## metAS (Homoserine O-succinyltransferase), Escherichia coli

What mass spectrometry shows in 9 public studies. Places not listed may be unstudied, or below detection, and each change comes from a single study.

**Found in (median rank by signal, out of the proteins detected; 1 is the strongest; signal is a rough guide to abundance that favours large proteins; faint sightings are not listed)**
  biofilm (Proteus mirabilis with Escherichia coli); rank 1200 of 5300 (1 study)
  biofilm (Proteus mirabilis with Escherichia coli with Enterococcus faecalis); rank 1400 of 5700 (1 study)

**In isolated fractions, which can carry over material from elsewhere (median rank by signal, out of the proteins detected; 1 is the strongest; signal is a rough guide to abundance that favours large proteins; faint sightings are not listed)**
  cultured cells, insoluble fraction; rank 140 of 2200 (1 study)
  cultured cells, soluble fraction; rank 300 of 2100 (1 study)

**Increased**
  norvaline added vs no addition, editing-deficient IleRS with clpB deletion, in Escherichia coli K-12 cells: 3.9× (n=4)
  norvaline added vs no addition, editing-deficient IleRS, in Escherichia coli K-12 cells: 3.8× (n=4)
  early stationary phase vs exponential phase, in Escherichia coli K-12 DH5α cells grown in M9LB medium: 4.7× (n=3)
  early stationary phase vs exponential phase, in OOPS interphase (protein-RNA adducts) from UV-cross-linked Escherichia coli K-12 DH5α cells grown in M9LB medium: 2.8× (n=3)
  hfq deletion vs wild type, in Escherichia coli K-12 MG1655 cells grown in Gutnick minimal medium and nitrogen-starved for 24 h: 2.5× (n=3)
  lon E240K suppressor vs rnpA49 parent, both at 40 C, in Escherichia coli K-12 MG1655 cultures: 1.5× (n=2)
  argR deletion vs wild type, both in glucose, in Escherichia coli BW25113 cells grown in M9 minimal medium: 1.7× (n=3)
  argR deletion vs wild type, both in glucose plus L-arginine, in Escherichia coli BW25113 cells grown in M9 minimal medium: 1.8× (n=3)
  Resc4 expression vs natural metC expression, in soluble fraction of E. coli delta metC cells grown in minimal medium to stationary phase: 7.2× (n=3)
  0.5 mM IPTG vs no IPTG, phaB plasmid, in engineered E. coli strain MX203 cultures: 2.5× (n=3)

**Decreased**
  editing-deficient IleRS vs wild-type IleRS, both with clpB deletion and valine added, in Escherichia coli K-12 cells: 1.8× (n=4)
  editing-deficient IleRS vs wild-type IleRS, both with clpB deletion and norvaline added, in Escherichia coli K-12 cells: 1.5× (n=4)
  valine added vs no addition, editing-deficient IleRS with clpB deletion, in Escherichia coli K-12 cells: 1.7× (n=4)
  valine added vs no addition, editing-deficient IleRS, in Escherichia coli K-12 cells: 2× (n=4)
  fur deletion vs wild type, anaerobic growth, in uropathogenic Escherichia coli CFT073 cells grown in MOPS glucose minimal medium: 1.5× (n=3)
  fur ryhB double deletion vs wild type, anaerobic growth, in uropathogenic Escherichia coli CFT073 cells grown in MOPS glucose minimal medium: 2× (n=3)
  exponential phase vs lag phase, in Escherichia coli K-12 DH5α cells grown in M9LB medium: 1.6× (n=3)
  lon E240K suppressor vs rnpA49 parent, both at 30 C, in Escherichia coli K-12 MG1655 cultures: 1.4× (n=2)
  glucose plus casamino acids vs glucose only, wild type, in Escherichia coli BW25113 cells grown in M9 minimal medium: quantified only in WT glucose (n=3)
  glucose plus casamino acids vs glucose only, strain LY177, in Escherichia coli cells grown in M9 minimal medium: 18× (n=3)